== PC O-41:6 ==

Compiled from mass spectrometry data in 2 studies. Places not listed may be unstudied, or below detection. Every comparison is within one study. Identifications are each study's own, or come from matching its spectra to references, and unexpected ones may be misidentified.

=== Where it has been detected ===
* brain (Mus musculus)	1 study
* heart (Mus musculus)	1 study

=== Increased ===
* heart of 75-day-old mice | high fat diet vs control diet, in CHCHD10 S55L heterozygous mice | 1.6x (n=8)